Title: Venom proteome of the king cobra Ophiophagus hannah from Thailand

Venom from the king cobra (Ophiophagus hannah), the only member of its genus and not a true cobra of the genus Naja, was digested with trypsin and analysed by label-free data-independent LC-MS/MS. King cobra venom contains three-finger neurotoxins and cardiotoxin-like proteins, metalloproteinases, phospholipases A2, L-amino-acid oxidase and other enzymes.

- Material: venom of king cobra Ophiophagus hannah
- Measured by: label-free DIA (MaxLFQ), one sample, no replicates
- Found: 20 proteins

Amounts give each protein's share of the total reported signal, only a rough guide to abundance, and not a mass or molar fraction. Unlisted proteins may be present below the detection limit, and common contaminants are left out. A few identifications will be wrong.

Kunitz-type serine protease inhibitor (P82966): 380000 ppm; Zinc metalloproteinase-disintegrin-like ohanin (A3R0T9): 320000 ppm; Beta-cardiotoxin CTX15 (Q53B46): 100000 ppm; Haditoxin (A8N286): 56000 ppm; Weak toxin DE-1 (P01412): 39000 ppm; Beta-cardiotoxin CTX23 (Q2VBN4): 31000 ppm; Long neurotoxin OH-17 (Q53B54): 16000 ppm; Acidic phospholipase A2 1 (P80966): 11000 ppm; Alpha-elapitoxin-Oh2b (P82662): 5900 ppm; Uncharacterized protein (L345_17632): 5200 ppm; ShKT domain-containing protein (L345_12110): 5000 ppm; Acidic phospholipase A2 2 (Q9DF33): 4600 ppm; Uncharacterized protein (L345_15308): 1400 ppm; Alpha- and beta-fibrinogenase OhS1 (A8QL56): 1300 ppm; Cysteine-rich venom protein ophanin (Q7ZT98): 1200 ppm; Snake venom 5'-nucleotidase (NT5E): 790 ppm; Amine oxidase (L345_17374): 780 ppm; B30.2/SPRY domain-containing protein (L345_13461): 580 ppm; Nerve growth factor-related domain-containing protein (L345_17517): 100 ppm; Ophiophagus venom factor (I2C090): 28 ppm.

King cobra-specific components such as the protein annotated as metalloproteinase-disintegrin-like ohanin, beta-cardiotoxins CTX15 and CTX23, haditoxin, long neurotoxin OH-17, the fibrinogenase OhS1 and ophanin are identified. A Kunitz-type serine protease inhibitor ranks first by intensity, which may partly reflect how well its peptides ionise rather than its true share of venom protein. Fewer proteins were quantified than is usual for king cobra venom, so minor components are likely under-represented.